# Sus scrofa PPP1R14A protein phosphatase 1 regulatory inhibitor subunit 14A

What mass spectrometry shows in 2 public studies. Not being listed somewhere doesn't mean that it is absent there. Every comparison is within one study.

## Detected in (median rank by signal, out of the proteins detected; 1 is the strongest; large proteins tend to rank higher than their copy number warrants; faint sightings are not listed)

* right ventricle [rank 3400 of 5000 (1 study)]
* longissimus dorsi muscle [rank 3500 of 5100 (1 study)]

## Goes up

* longissimus dorsi muscle of large-body Lijiang pigs | 6 months vs 0 months old, large-body Lijiang pigs | 1.5x (n=3)
* longissimus dorsi muscle of small-body Lijiang pigs | 6 months vs 0 months old, small-body Lijiang pigs | 2.4x (n=3)